# NUP58 (Nucleoporin 58), Sus scrofa

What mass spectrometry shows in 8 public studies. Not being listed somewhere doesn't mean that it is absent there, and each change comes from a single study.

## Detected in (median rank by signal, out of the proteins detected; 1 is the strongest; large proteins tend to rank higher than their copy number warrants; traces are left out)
  sperm [no. 680 of 1700 (1 study)]
  pancreatic ductal organoids [no. 2300 of 8300 (1 study)]
  granulosa cells [no. 1600 of 3100 (1 study)]
  endometrium [no. 2400 of 5100 (1 study)]
  pituitary gland [no. 3400 of 6400 (1 study)]
  lung [no. 3600 of 6100 (1 study)]
  pancreas [no. 4000 of 6000 (1 study)]
  liver [no. 3900 of 5600 (1 study)]